# Sus scrofa TESC, Calcineurin B homologous protein 3 [F1RKE8]

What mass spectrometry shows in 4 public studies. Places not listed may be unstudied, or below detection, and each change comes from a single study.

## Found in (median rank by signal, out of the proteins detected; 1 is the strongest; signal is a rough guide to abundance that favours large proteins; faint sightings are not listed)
caudate nucleus; rank 2300 of 5100 (1 study)
granulosa cells; rank 2500 of 4300 (1 study)
pancreas; rank 3600 of 6900 (1 study)

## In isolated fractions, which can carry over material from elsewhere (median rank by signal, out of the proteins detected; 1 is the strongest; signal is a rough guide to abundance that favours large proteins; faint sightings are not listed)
gastric parietal cells, stimulation-associated vesicles; rank 310 of 2400 (1 study)
gastric parietal cells, tubulovesicles; rank 660 of 2400 (1 study)